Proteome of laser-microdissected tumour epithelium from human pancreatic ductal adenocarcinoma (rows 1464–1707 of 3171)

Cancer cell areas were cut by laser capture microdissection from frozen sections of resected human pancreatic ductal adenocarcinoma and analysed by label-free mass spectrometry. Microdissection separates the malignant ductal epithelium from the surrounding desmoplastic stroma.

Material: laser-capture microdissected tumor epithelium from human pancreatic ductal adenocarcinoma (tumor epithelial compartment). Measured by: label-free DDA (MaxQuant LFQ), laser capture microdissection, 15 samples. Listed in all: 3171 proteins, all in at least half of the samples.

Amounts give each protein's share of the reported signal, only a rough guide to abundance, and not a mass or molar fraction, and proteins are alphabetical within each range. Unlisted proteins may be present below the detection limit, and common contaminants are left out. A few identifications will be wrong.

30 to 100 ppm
symbol	description
ABCF1	ATP-binding cassette sub-family F member 1
ABHD10	Palmitoyl-protein thioesterase ABHD10, mitochondrial
ABI1	Abl interactor 1
ACAA1	3-ketoacyl-CoA thiolase, peroxisomal
ADK	Adenosine kinase
AHSA1	Activator of 90 kDa heat shock protein ATPase homolog 1
ALDH16A1	Aldehyde dehydrogenase family 16 member A1
ALDH5A1	Succinate-semialdehyde dehydrogenase, mitochondrial
ALOX5	Polyunsaturated fatty acid 5-lipoxygenase
ALOX5AP	Arachidonate 5-lipoxygenase-activating protein
ANK3	Ankyrin-3
ANP32B	Acidic leucine-rich nuclear phosphoprotein 32 family member B
AP1M1	AP-1 complex subunit mu-1
AP2A2	AP-2 complex subunit alpha-2
AP3M1	AP-3 complex subunit mu-1
APOD	Apolipoprotein D
APOH	Beta-2-glycoprotein 1
ARFGAP2	ADP-ribosylation factor GTPase-activating protein 2
ARFGEF2	Brefeldin A-inhibited guanine nucleotide-exchange protein 2
ARL3	ADP-ribosylation factor-like protein 3
ARL8A/ARL8B	ADP-ribosylation factor-like protein 8A
ARPC1A	Actin-related protein 2/3 complex subunit 1A
ATP2A3	Sarcoplasmic/endoplasmic reticulum calcium ATPase 3
BAIAP2L1	BAR/IMD domain-containing adapter protein 2-like 1
BCLAF1	Bcl-2-associated transcription factor 1
BLMH	Bleomycin hydrolase
BZW2	eIF5-mimic protein 1
C5	Complement C5
CAPN5	Calpain-5
CCAR1	Cell division cycle and apoptosis regulator protein 1
CIB1	Calcium and integrin-binding protein 1
CLMN	Calmin
CNN1	Calponin-1
COMT	Catechol O-methyltransferase
COPS2	COP9 signalosome complex subunit 2
COX6C	Cytochrome c oxidase subunit 6C
CPD	Carboxypeptidase D
CPOX	Oxygen-dependent coproporphyrinogen-III oxidase, mitochondrial
CRKL	Crk-like protein
CSNK2A1/CSNK2A3	Casein kinase II subunit alpha
CSNK2B	Casein kinase II subunit beta
CTSS	Cathepsin S
CTSZ	Cathepsin Z
DAZAP1	DAZ-associated protein 1
DDX19A/DDX19B	ATP-dependent RNA helicase DDX19A
DDX60	Probable ATP-dependent RNA helicase DDX60
DERA	Deoxyribose-phosphate aldolase
DNAJA2	DnaJ homolog subfamily A member 2
DPM1	Dolichol-phosphate mannosyltransferase subunit 1
DTX3L	E3 ubiquitin-protein ligase DTX3L
DUSP23	Dual specificity protein phosphatase 23
EEF1E1	Eukaryotic translation elongation factor 1 epsilon-1
EHHADH	Peroxisomal bifunctional enzyme
EIF3K	Eukaryotic translation initiation factor 3 subunit K
EIF4B	Eukaryotic translation initiation factor 4B
EIF4E/EIF4E1B	Eukaryotic translation initiation factor 4E
EIF4G2	Eukaryotic translation initiation factor 4 gamma 2
ELANE	Neutrophil elastase
ELN	Elastin
EMC1	ER membrane protein complex subunit 1
EPB41	Protein 4.1
EPB41L2	Band 4.1-like protein 2
ERMP1	Endoplasmic reticulum metallopeptidase 1
ESRP1	Epithelial splicing regulatory protein 1
ETFDH	Electron transfer flavoprotein-ubiquinone oxidoreductase, mitochondrial
F13A1	Coagulation factor XIII A chain
FABP5/FABP5P3	Fatty acid-binding protein 5
FAM114A1	Protein NOXP20
FBLN5	Fibulin-5
FERMT2	Fermitin family homolog 2
FKBP9/FKBP9P1	Peptidyl-prolyl cis-trans isomerase FKBP9
FXR1	RNA-binding protein FXR1
GATD3	Glutamine amidotransferase-like class 1 domain-containing protein 3, mitochondrial
GFM1	Elongation factor G, mitochondrial
GGT5	Glutathione hydrolase 5 proenzyme
GIPC1/GIPC3	PDZ domain-containing protein GIPC1
GNAQ	Guanine nucleotide-binding protein G(q) subunit alpha
GNG12	Guanine nucleotide-binding protein G(I)/G(S)/G(O) subunit gamma-12
GNPDA1	Glucosamine-6-phosphate deaminase 1
GOLGA4	Golgin subfamily A member 4
GOLGA5	Golgin subfamily A member 5
GOLPH3	Golgi phosphoprotein 3
GSTT1	Glutathione S-transferase theta-1
GUSB	Beta-glucuronidase
HCFC1	Host cell factor 1
HEXA	Beta-hexosaminidase subunit alpha
HIBADH	3-hydroxyisobutyrate dehydrogenase, mitochondrial
HLA-C	HLA class I histocompatibility antigen, C alpha chain
HM13	Signal peptide peptidase
HNMT	Histamine N-methyltransferase
HNRNPH2	Heterogeneous nuclear ribonucleoprotein H2
HOOK1	Protein Hook homolog 1
HRG	Histidine-rich glycoprotein
HSD17B8	(3R)-3-hydroxyacyl-CoA dehydrogenase
IFIT3	Interferon-induced protein with tetratricopeptide repeats 3
IGF2BP2	Insulin-like growth factor 2 mRNA-binding protein 2
ITGAM/ITGAD	Integrin alpha-M
ITGB2	Integrin beta-2
KRAS	GTPase KRas
LBR	Delta(14)-sterol reductase LBR
LIMS1/LIMS3	LIM and senescent cell antigen-like-containing domain protein 1
LLGL2	LLGL scribble cell polarity complex component 2
LSM2	U6 snRNA-associated Sm-like protein LSm2
LSP1	Lymphocyte-specific protein 1
LSR	Lipolysis-stimulated lipoprotein receptor
M6PR	Cation-dependent mannose-6-phosphate receptor
MANF	Mesencephalic astrocyte-derived neurotrophic factor
MBOAT7	Membrane-bound acylglycerophosphatidylinositol O-acyltransferase MBOAT7
MCM3	DNA replication licensing factor MCM3
MECP2	Methyl-CpG-binding protein 2
MESD	LRP chaperone MESD
METAP2	Methionine aminopeptidase 2
MFAP2	Microfibrillar-associated protein 2
MGST3	Glutathione S-transferase 3, mitochondrial
MMP9	Matrix metalloproteinase-9
MMUT	Methylmalonyl-CoA mutase, mitochondrial
MOB1A	MOB kinase activator 1A
MPRIP	Myosin phosphatase Rho-interacting protein
MTX2	Metaxin-2
MYADM	Myeloid-associated differentiation marker
MYO5C	Unconventional myosin-Vc
NAPG	Gamma-soluble NSF attachment protein
NCKAP1	Nck-associated protein 1
NDUFA11	NADH dehydrogenase [ubiquinone] 1 alpha subcomplex subunit 11
NDUFA5	NADH dehydrogenase [ubiquinone] 1 alpha subcomplex subunit 5
NDUFA6	NADH dehydrogenase [ubiquinone] 1 alpha subcomplex subunit 6
NDUFB10	NADH dehydrogenase [ubiquinone] 1 beta subcomplex subunit 10
NDUFB9	NADH dehydrogenase [ubiquinone] 1 beta subcomplex subunit 9
NEDD8	Ubiquitin-like protein NEDD8
NFKB1	Nuclear factor NF-kappa-B p105 subunit
NIPSNAP1	Protein NipSnap homolog 1
NIPSNAP2	Protein NipSnap homolog 2
NIT1	Deaminated glutathione amidase
NMT1/NMT2	Glycylpeptide N-tetradecanoyltransferase 1
NSUN2	RNA cytosine C(5)-methyltransferase NSUN2
NUDT5	ADP-sugar pyrophosphatase
NUP155	Nuclear pore complex protein Nup155
NUP205	Nuclear pore complex protein Nup205
NUP210	Nuclear pore membrane glycoprotein 210
NUP62	Nuclear pore glycoprotein p62
OXSR1	Serine/threonine-protein kinase OSR1
PAPSS2	Bifunctional 3'-phosphoadenosine 5'-phosphosulfate synthase 2
PARP9	Protein mono-ADP-ribosyltransferase PARP9
PBDC1	Protein PBDC1
PBXIP1	Pre-B-cell leukemia transcription factor-interacting protein 1
PCDH1	Protocadherin-1
PCMT1	Protein-L-isoaspartate(D-aspartate) O-methyltransferase
PDCD4	Programmed cell death protein 4
PDLIM3	PDZ and LIM domain protein 3
PEPD	Xaa-Pro dipeptidase
PFDN6	Prefoldin subunit 6
PGM3	Phosphoacetylglucosamine mutase
PITPNB	Phosphatidylinositol transfer protein beta isoform
PLOD1	Procollagen-lysine,2-oxoglutarate 5-dioxygenase 1
PNPO	Pyridoxine-5'-phosphate oxidase
PNPT1	Polyribonucleotide nucleotidyltransferase 1, mitochondrial
PPCS	Phosphopantothenate--cysteine ligase
PPFIA1/PPFIA3/PPFIA2/…	Liprin-alpha-1
PPP2R2A/PPP2R2C/PPP2R2B	Serine/threonine-protein phosphatase 2A 55 kDa regulatory subunit B alpha isoform
PREB	Guanine nucleotide-exchange factor SEC12
PRKAA1	5'-AMP-activated protein kinase catalytic subunit alpha-1
PRMT5	Protein arginine N-methyltransferase 5
PSMB6	Proteasome subunit beta type-6
PSME3	Proteasome activator complex subunit 3
PTPN1	Tyrosine-protein phosphatase non-receptor type 1
PWP2	Periodic tryptophan protein 2 homolog
RAB18	Ras-related protein Rab-18
RAB21	Ras-related protein Rab-21
RAB3GAP1	Rab3 GTPase-activating protein catalytic subunit
RAB3GAP2	Rab3 GTPase-activating protein non-catalytic subunit
RAC2	Ras-related C3 botulinum toxin substrate 2
RAD23A	UV excision repair protein RAD23 homolog A
RAI14	Ankycorbin
RBM4/RBM4B	RNA-binding protein 4
RBM47	RNA-binding protein 47
RELA	Transcription factor p65
RER1	Protein RER1
RPA1	Replication protein A 70 kDa DNA-binding subunit
RPL28	Large ribosomal subunit protein eL28
RPL38	Large ribosomal subunit protein eL38
RPRD1B	Regulation of nuclear pre-mRNA domain-containing protein 1B
RPS27L	Ribosomal protein eS27-like
SACM1L	Phosphatidylinositol-3-phosphatase SAC1
SART1	U4/U6.U5 tri-snRNP-associated protein 1
SBDS	Ribosome maturation protein SBDS
SCAMP3	Secretory carrier-associated membrane protein 3
SCRN1	Secernin-1
SDCBP	Syntenin-1
SEC61A1/SEC61A2	Protein transport protein Sec61 subunit alpha isoform 1
SEPTIN10	Septin-10
SF1	Splicing factor 1
SGPL1	Sphingosine-1-phosphate lyase 1
SH3GLB2	Endophilin-B2
SKIC8	Superkiller complex protein 8
SLC16A3	Monocarboxylate transporter 4
SLC25A10	Mitochondrial dicarboxylate carrier
SLC25A12	Electrogenic aspartate/glutamate antiporter SLC25A12, mitochondrial
SLC25A4	ADP/ATP translocase 1
SLIRP	SRA stem-loop-interacting RNA-binding protein, mitochondrial
SLTM	SAFB-like transcription modulator
SMARCC2	SWI/SNF complex subunit SMARCC2
SMU1	WD40 repeat-containing protein SMU1
SNRNP40	U5 small nuclear ribonucleoprotein 40 kDa protein
SNRPE	Small nuclear ribonucleoprotein E
SNRPF	Small nuclear ribonucleoprotein F
SP100/SP140L	Nuclear autoantigen Sp-100
SPAG9/MAPK8IP3	C-Jun-amino-terminal kinase-interacting protein 4
SPARC	SPARC
SRP54	Signal recognition particle subunit SRP54
SRPRA	Signal recognition particle receptor subunit alpha
SRSF10/SRSF12	Serine/arginine-rich splicing factor 10
SRSF11	Serine/arginine-rich splicing factor 11
SRSF5	Serine/arginine-rich splicing factor 5
STAT2	Signal transducer and activator of transcription 2
STIM1	Stromal interaction molecule 1
STX12	Syntaxin-12
STX4	Syntaxin-4
SUMF2	Inactive C-alpha-formylglycine-generating enzyme 2
SUN2	SUN domain-containing protein 2
SYNJ2BP	Synaptojanin-2-binding protein
TBL1XR1/TBL1X/TBL1Y	F-box-like/WD repeat-containing protein TBL1XR1
THEM6	Protein THEM6
TIMM13	Mitochondrial import inner membrane translocase subunit Tim13
TMED5	Transmembrane emp24 domain-containing protein 5
TMEM33	Transmembrane protein 33
TMEM63A	Mechanosensitive cation channel TMEM63A
TP53I3	Quinone oxidoreductase PIG3
TPP2	Tripeptidyl-peptidase 2
TRA2B	Transformer-2 protein homolog beta
TTR	Transthyretin
TUBB6	Tubulin beta-6 chain
UBAP2L	Ubiquitin-associated protein 2-like
UBE2I	SUMO-conjugating enzyme UBC9
UBE2K	Ubiquitin-conjugating enzyme E2 K
UBE2M	NEDD8-conjugating enzyme Ubc12
UCHL3	Ubiquitin carboxyl-terminal hydrolase isozyme L3
UFC1	Ubiquitin-fold modifier-conjugating enzyme 1
UGT1A6/UGT1A8/UGT1A7/…	UDP-glucuronosyltransferase 1A6
UMPS	Uridine 5'-monophosphate synthase
UQCRH/UQCRHL	Cytochrome b-c1 complex subunit 6, mitochondrial
UQCRQ	Cytochrome b-c1 complex subunit 8
YKT6	Synaptobrevin homolog YKT6
ZC3HAV1	Zinc finger CCCH-type antiviral protein 1
ZNF207	BUB3-interacting and GLEBS motif-containing protein ZNF207